T-complex protein 1 subunit epsilon isoform X1 (XP_020932224.1), Sus scrofa

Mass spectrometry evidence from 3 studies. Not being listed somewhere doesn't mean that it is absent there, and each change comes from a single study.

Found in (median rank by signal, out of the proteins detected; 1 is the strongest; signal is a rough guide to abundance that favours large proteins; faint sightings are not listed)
- muscle satellite cells | rank 310 of 2700 (1 study)
- skeletal muscle | rank 360 of 1800 (2 studies, 240 to 480)
- skeletal muscle (thigh) | rank 360 of 1700 (1 study)
- skeletal muscle (upper arm) | rank 370 of 1600 (1 study)
- heart | rank 380 of 1300 (2 studies, 310 to 460)
- triceps brachii muscle | rank 510 of 950 (1 study)
- biceps femoris muscle | rank 510 of 910 (1 study)

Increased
- skeletal muscle of domestic pigs | DMD exon 52 deletion vs wild type, 4 months old | 2-fold (n=4)